## Proteome of vehicle-treated human HEK293T whole-cell lysate (1 to 251 of 2008)

Human HEK293T cells were given DMSO vehicle for 24 hours, left to recover for 48 hours and lysed whole for label-free proteomics. These are the control cells for a camptothecin experiment on protein aggregation.

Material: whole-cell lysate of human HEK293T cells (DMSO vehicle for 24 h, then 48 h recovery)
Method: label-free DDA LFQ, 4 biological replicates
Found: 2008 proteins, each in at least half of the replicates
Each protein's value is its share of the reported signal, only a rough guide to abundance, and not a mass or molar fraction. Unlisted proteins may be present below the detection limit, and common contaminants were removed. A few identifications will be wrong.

H2BC9/H2BC18 (Histone H2B type 1-H): 3.8%; ACTG1 (Actin, cytoplasmic 2): 3.1%; H4C1 (Histone H4): 3%; H2AC18/H2AC20 (Histone H2A type 2-A): 2.9%; H1-2 (Histone H1.2): 2.1%; H3C15 (Histone H3.2): 2.1%; HSPD1 (60 kDa heat shock protein, mitochondrial): 1.6%; HNRNPA2B1 (Heterogeneous nuclear ribonucleoproteins A2/B1): 1.5%; ENO1 (Alpha-enolase): 1.4%; EEF1A1/EEF1A1P5 (Elongation factor 1-alpha 1): 1.3%; NPM1 (Nucleophosmin): 1.3%; HSP90AB1 (Heat shock protein HSP 90-beta): 1.3%; HSPA1B/HSPA1A (Heat shock 70 kDa protein 1B): 1.2%; GAPDH (Glyceraldehyde-3-phosphate dehydrogenase): 1.2%; VIM (Vimentin): 1.1%; TUBB4B (Tubulin beta-4B chain): 1%; CKB (Creatine kinase B-type): 0.98%; HNRNPA1/HNRNPA1L2 (Heterogeneous nuclear ribonucleoprotein A1): 0.98%; HSPA8 (Heat shock cognate 71 kDa protein): 0.8%; HNRNPU (Heterogeneous nuclear ribonucleoprotein U): 0.8%; TUBA1B (Tubulin alpha-1B chain): 0.74%; PARP1 (Poly [ADP-ribose] polymerase 1): 0.67%; PPIA (Peptidyl-prolyl cis-trans isomerase A): 0.66%; NCL (Nucleolin): 0.66%; HSP90AA1 (Heat shock protein HSP 90-alpha): 0.64%; EEF2 (Elongation factor 2): 0.61%; PKM (Pyruvate kinase PKM): 0.61%.
ALDOA (Fructose-bisphosphate aldolase A): 0.58%; ATP5F1B (ATP synthase F(1) complex subunit beta, mitochondrial): 0.56%; HNRNPM (Heterogeneous nuclear ribonucleoprotein M): 0.5%; HNRNPC (Heterogeneous nuclear ribonucleoproteins C1/C2): 0.48%; CSE1L (Exportin-2): 0.47%; HNRNPL (Heterogeneous nuclear ribonucleoprotein L): 0.46%; LDHB (L-lactate dehydrogenase B chain): 0.45%; ATP5F1A (ATP synthase F(1) complex subunit alpha, mitochondrial): 0.45%; HNRNPK (Heterogeneous nuclear ribonucleoprotein K): 0.44%; HSPA5 (Endoplasmic reticulum chaperone BiP): 0.41%; HSPA9 (Stress-70 protein, mitochondrial): 0.38%; NME2/NME2P1 (Nucleoside diphosphate kinase B): 0.38%; SLC25A5 (ADP/ATP translocase 2): 0.38%; SFPQ (Splicing factor, proline- and glutamine-rich): 0.38%; RPL4 (Large ribosomal subunit protein uL4): 0.37%; TPI1 (Triosephosphate isomerase): 0.36%; PRDX1 (Peroxiredoxin-1): 0.36%; HNRNPA3 (Heterogeneous nuclear ribonucleoprotein A3): 0.36%; HSPE1 (10 kDa heat shock protein, mitochondrial): 0.35%; HMGB1/HMGB1P1 (High mobility group protein B1): 0.35%; PGK1 (Phosphoglycerate kinase 1): 0.35%; MDH2 (Malate dehydrogenase, mitochondrial): 0.34%; ILF3 (Interleukin enhancer-binding factor 3): 0.32%; FASN (Fatty acid synthase): 0.32%; RPS27A/UBB/UBC (Ubiquitin-ribosomal protein eS31 fusion protein): 0.31%; RPL8 (Large ribosomal subunit protein uL2): 0.31%; RPS4X (Small ribosomal subunit protein eS4, X isoform): 0.3%.
HNRNPD (Heterogeneous nuclear ribonucleoprotein D0): 0.3%; PTBP1 (Polypyrimidine tract-binding protein 1): 0.29%; EIF4A1 (Eukaryotic initiation factor 4A-I): 0.29%; HSP90B1 (Endoplasmin): 0.28%; H2BC17 (Histone H2B type 1-O): 0.28%; UBA1 (Ubiquitin-like modifier-activating enzyme 1): 0.28%; NONO (Non-POU domain-containing octamer-binding protein): 0.27%; MATR3 (Matrin-3): 0.27%; LMNB1 (Lamin-B1): 0.27%; DHX9 (ATP-dependent RNA helicase A): 0.27%; TUBB (Tubulin beta chain): 0.26%; RBMX (RNA-binding motif protein, X chromosome): 0.26%; LDHA (L-lactate dehydrogenase A chain): 0.26%; TKT (Transketolase): 0.25%; RPL6 (Large ribosomal subunit protein eL6): 0.25%; EEF1G (Elongation factor 1-gamma): 0.25%; PDIA3 (Protein disulfide-isomerase A3): 0.25%; EIF5A/EIF5AL1 (Eukaryotic translation initiation factor 5A-1): 0.25%; RAN (GTP-binding nuclear protein Ran): 0.24%; ACTC1/ACTA1/ACTG2/… (Actin, alpha cardiac muscle 1): 0.23%; RPL3 (Large ribosomal subunit protein uL3): 0.23%; TUFM (Elongation factor Tu, mitochondrial): 0.23%; HNRNPH1 (Heterogeneous nuclear ribonucleoprotein H): 0.22%; PFN1 (Profilin-1): 0.22%; CLTC (Clathrin heavy chain 1): 0.22%; SERBP1 (SERPINE1 mRNA-binding protein 1): 0.21%; DDX5 (Probable ATP-dependent RNA helicase DDX5): 0.21%.
VCP (Transitional endoplasmic reticulum ATPase): 0.21%; RPL13 (Large ribosomal subunit protein eL13): 0.21%; P4HB (Protein disulfide-isomerase): 0.21%; DDX21 (Nucleolar RNA helicase 2): 0.21%; CCT2 (T-complex protein 1 subunit beta): 0.21%; KHSRP (Far upstream element-binding protein 2): 0.21%; GANAB (Neutral alpha-glucosidase AB): 0.2%; RPL7A (Large ribosomal subunit protein eL8): 0.2%; RPL7 (Large ribosomal subunit protein uL30): 0.2%; PGAM1 (Phosphoglycerate mutase 1): 0.2%; SHMT2 (Serine hydroxymethyltransferase, mitochondrial): 0.19%; CALR (Calreticulin): 0.19%; SRSF3 (Serine/arginine-rich splicing factor 3): 0.18%; XRCC6 (X-ray repair cross-complementing protein 6): 0.18%; CA2 (Carbonic anhydrase 2): 0.18%; H2AZ2/H2AZ1 (Histone H2A.V): 0.18%; FUS (RNA-binding protein FUS): 0.18%; XRCC5 (X-ray repair cross-complementing protein 5): 0.17%; GPI (Glucose-6-phosphate isomerase): 0.17%; CCT3 (T-complex protein 1 subunit gamma): 0.17%; RPL15 (Large ribosomal subunit protein eL15): 0.17%; CCT5 (T-complex protein 1 subunit epsilon): 0.17%; RPS3A (Small ribosomal subunit protein eS1): 0.17%; DDX39B (Spliceosome RNA helicase DDX39B): 0.17%; RPL27 (Large ribosomal subunit protein eL27): 0.17%; RPL18 (Large ribosomal subunit protein eL18): 0.17%; MYH9 (Myosin-9): 0.17%.
HNRNPR (Heterogeneous nuclear ribonucleoprotein R): 0.17%; RPL32 (Large ribosomal subunit protein eL32): 0.16%; PHGDH (D-3-phosphoglycerate dehydrogenase): 0.16%; RPS7 (Small ribosomal subunit protein eS7): 0.16%; CCT8 (T-complex protein 1 subunit theta): 0.16%; DPYSL5 (Dihydropyrimidinase-related protein 5): 0.16%; GOT2 (Aspartate aminotransferase, mitochondrial): 0.16%; CANX (Calnexin): 0.16%; STIP1 (Stress-induced-phosphoprotein 1): 0.16%; RPL10 (Large ribosomal subunit protein uL16): 0.15%; ACLY (ATP-citrate synthase): 0.15%; PRKDC (DNA-dependent protein kinase catalytic subunit): 0.15%; RPS9 (Small ribosomal subunit protein uS4): 0.15%; ACTN4 (Alpha-actinin-4): 0.15%; LRPPRC (Leucine-rich PPR motif-containing protein, mitochondrial): 0.15%; PHB1 (Prohibitin 1): 0.15%; EIF3A (Eukaryotic translation initiation factor 3 subunit A): 0.15%; RPS2 (Small ribosomal subunit protein uS5): 0.15%; PABPC1/PABPC3 (Polyadenylate-binding protein 1): 0.15%; CCT6A (T-complex protein 1 subunit zeta): 0.15%; CCT4 (T-complex protein 1 subunit delta): 0.15%; RPL23A (Large ribosomal subunit protein uL23): 0.15%; TCP1 (T-complex protein 1 subunit alpha): 0.15%; YBX1 (Y-box-binding protein 1): 0.15%; RPS3 (Small ribosomal subunit protein uS3): 0.15%; DDX17 (Probable ATP-dependent RNA helicase DDX17): 0.15%; RPS18 (Small ribosomal subunit protein uS13): 0.15%.
RPS8 (Small ribosomal subunit protein eS8): 0.14%; PDIA4 (Protein disulfide-isomerase A4): 0.14%; YWHAE (14-3-3 protein epsilon): 0.14%; VDAC1 (Non-selective voltage-gated ion channel VDAC1): 0.14%; MTHFD1 (C-1-tetrahydrofolate synthase, cytoplasmic): 0.14%; ALDH18A1 (Delta-1-pyrroline-5-carboxylate synthase): 0.14%; RPL26 (Large ribosomal subunit protein uL24): 0.14%; RPLP2 (Large ribosomal subunit protein P2): 0.14%; OAT (Ornithine aminotransferase, mitochondrial): 0.14%; CCT7 (T-complex protein 1 subunit eta): 0.14%; RPSA (Small ribosomal subunit protein uS2): 0.13%; SRSF1 (Serine/arginine-rich splicing factor 1): 0.13%; ALYREF (THO complex subunit 4): 0.13%; RPL5 (Large ribosomal subunit protein uL18): 0.13%; C1QBP (Complement component 1 Q subcomponent-binding protein, mitochondrial): 0.13%; RPL17 (Large ribosomal subunit protein uL22): 0.13%; HNRNPAB (Heterogeneous nuclear ribonucleoprotein A/B): 0.13%; VDAC2 (Non-selective voltage-gated ion channel VDAC2): 0.13%; EPRS1 (Bifunctional glutamate/proline--tRNA ligase): 0.12%; SOD1 (Superoxide dismutase [Cu-Zn]): 0.12%; CFL1 (Cofilin-1): 0.12%; RPL21 (Large ribosomal subunit protein eL21): 0.12%; PHB2 (Prohibitin-2): 0.12%; PRDX3 (Thioredoxin-dependent peroxide reductase, mitochondrial): 0.12%; PDIA6 (Protein disulfide-isomerase A6): 0.12%; CS (Citrate synthase, mitochondrial): 0.12%; SRP72 (Signal recognition particle subunit SRP72): 0.12%.
PPIB (Peptidyl-prolyl cis-trans isomerase B): 0.12%; TRAP1 (Heat shock protein 75 kDa, mitochondrial): 0.12%; SSBP1 (Single-stranded DNA-binding protein, mitochondrial): 0.12%; IMPDH2 (Inosine-5'-monophosphate dehydrogenase 2): 0.12%; DYNC1H1 (Cytoplasmic dynein 1 heavy chain 1): 0.12%; PRDX2 (Peroxiredoxin-2): 0.11%; RPL18A (Large ribosomal subunit protein eL20): 0.11%; KPNB1 (Importin subunit beta-1): 0.11%; RPL35 (Large ribosomal subunit protein uL29): 0.11%; RPS13 (Small ribosomal subunit protein uS15): 0.11%; RPL23 (Large ribosomal subunit protein uL14): 0.11%; SF3B2 (Splicing factor 3B subunit 2): 0.11%; RPS17 (Small ribosomal subunit protein eS17): 0.11%; RPLP0/RPLP0P6 (Large ribosomal subunit protein uL10): 0.11%; H2AC6/H2AC25/H2AC4 (Histone H2A type 1-C): 0.11%; ATP1A1 (Sodium/potassium-transporting ATPase subunit alpha-1): 0.11%; HSPA4 (Heat shock 70 kDa protein 4): 0.11%; ELAVL1 (ELAV-like protein 1): 0.11%; RPL19 (Large ribosomal subunit protein eL19): 0.11%; SNRNP200 (U5 small nuclear ribonucleoprotein 200 kDa helicase): 0.11%; ILF2 (Interleukin enhancer-binding factor 2): 0.11%; MIF (Macrophage migration inhibitory factor): 0.11%; RPS15 (Small ribosomal subunit protein uS19): 0.11%; YARS1 (Tyrosine--tRNA ligase, cytoplasmic): 0.1%; PRPF8 (Pre-mRNA-processing-splicing factor 8): 0.1%; FBL (rRNA 2'-O-methyltransferase fibrillarin): 0.1%; RPL13A (Large ribosomal subunit protein uL13): 0.1%.
HNRNPA0 (Heterogeneous nuclear ribonucleoprotein A0): 0.1%; RPS6 (Small ribosomal subunit protein eS6): 0.1%; ACAT1 (Acetyl-CoA acetyltransferase, mitochondrial): 0.1%; SRSF7 (Serine/arginine-rich splicing factor 7): 0.1%; SF3B1 (Splicing factor 3B subunit 1): 0.1%; FKBP4 (Peptidyl-prolyl cis-trans isomerase FKBP4): 0.1%; CACYBP (Calcyclin-binding protein): 0.1%; RPL31 (Large ribosomal subunit protein eL31): 0.1%; YWHAZ (14-3-3 protein zeta/delta): 0.099%; SYNCRIP (Heterogeneous nuclear ribonucleoprotein Q): 0.098%; SPTAN1 (Spectrin alpha chain, non-erythrocytic 1): 0.096%; IGF2BP1 (Insulin-like growth factor 2 mRNA-binding protein 1): 0.096%; GSTP1 (Glutathione S-transferase P): 0.096%; PPA1 (Inorganic pyrophosphatase): 0.096%; PRKCSH (Glucosidase 2 subunit beta): 0.095%; SND1 (Staphylococcal nuclease domain-containing protein 1): 0.095%; PAICS (Bifunctional phosphoribosylaminoimidazole carboxylase/phosphoribosylaminoimidazole succinocarboxamide synthetase): 0.095%; RPS20 (Small ribosomal subunit protein uS10): 0.094%; RACK1 (Small ribosomal subunit protein RACK1): 0.094%; DDX3X/DDX3Y (ATP-dependent RNA helicase DDX3X): 0.094%; RPN1 (Dolichyl-diphosphooligosaccharide--protein glycosyltransferase subunit 1): 0.093%; NOLC1 (Nucleolar and coiled-body phosphoprotein 1): 0.092%; RPS11 (Small ribosomal subunit protein uS17): 0.092%; FLNA (Filamin-A): 0.091%; EFTUD2 (116 kDa U5 small nuclear ribonucleoprotein component): 0.091%; SSB (Lupus La protein): 0.09%; RPL28 (Large ribosomal subunit protein eL28): 0.09%.
HNRNPH3 (Heterogeneous nuclear ribonucleoprotein H3): 0.09%; PLS3 (Plastin-3): 0.09%; TRIM28 (Transcription intermediary factor 1-beta): 0.09%; HMGN2 (Non-histone chromosomal protein HMG-17): 0.089%; TMPO (Lamina-associated polypeptide 2, isoforms beta/gamma): 0.088%; RPS14 (Small ribosomal subunit protein uS11): 0.088%; AIFM1 (Apoptosis-inducing factor 1, mitochondrial): 0.088%; RPS19 (Small ribosomal subunit protein eS19): 0.088%; IMMT (MICOS complex subunit MIC60): 0.087%; SLC25A3 (Solute carrier family 25 member 3): 0.087%; RPS16 (Small ribosomal subunit protein uS9): 0.086%; RCC1 (Regulator of chromosome condensation): 0.086%; RSL1D1 (Ribosomal L1 domain-containing protein 1): 0.085%; LMNA (Prelamin-A/C): 0.085%; SUPT16H (FACT complex subunit SPT16): 0.085%; MSN (Moesin): 0.084%; RPL29 (Large ribosomal subunit protein eL29): 0.083%; PCNA (Proliferating cell nuclear antigen): 0.083%; BCLAF1 (Bcl-2-associated transcription factor 1): 0.083%; AHCY (Adenosylhomocysteinase): 0.083%; MACROH2A1 (Core histone macro-H2A.1): 0.083%; PARK7 (Parkinson disease protein 7): 0.083%; RPL11 (Large ribosomal subunit protein uL5): 0.082%; PA2G4 (Proliferation-associated protein 2G4): 0.082%; ATIC (Bifunctional purine biosynthesis protein ATIC): 0.082%; LRRC59 (Leucine-rich repeat-containing protein 59): 0.082%; FLNB (Filamin-B): 0.082%.
EIF4G1 (Eukaryotic translation initiation factor 4 gamma 1): 0.081%; EIF4A3 (Eukaryotic initiation factor 4A-III): 0.081%; RPL10A (Large ribosomal subunit protein uL1): 0.08%; RPL9 (Large ribosomal subunit protein uL6): 0.079%; RBM14 (RNA-binding protein 14): 0.079%; KHDRBS1 (KH domain-containing, RNA-binding, signal transduction-associated protein 1): 0.079%; DHX15 (ATP-dependent RNA helicase DHX15): 0.078%; SNRNP70 (U1 small nuclear ribonucleoprotein 70 kDa): 0.078%.

Histones, cytoplasmic actin, chaperones (HSPD1, HSP90AB1, HSPA1A/B, HSPA8) and glycolytic enzymes dominate the top of the list. Creatine kinase B ranks high, which is consistent with the neuronal-like features of the HEK293 lineage.